## Rhizobium favelukesii Phosphate import ATP-binding protein pstB (sufC) [W6RAY9]

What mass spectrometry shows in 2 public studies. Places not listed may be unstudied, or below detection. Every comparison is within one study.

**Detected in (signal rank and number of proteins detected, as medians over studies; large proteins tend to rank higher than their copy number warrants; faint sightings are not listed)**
- cultured cells | #330 of 3300 (1 study)

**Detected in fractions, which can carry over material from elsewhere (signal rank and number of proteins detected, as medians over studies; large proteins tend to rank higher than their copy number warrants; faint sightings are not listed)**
- cultured cells, membranes | #140 of 2800 (1 study)
- cultured cells, cytosol | #310 of 1800 (1 study)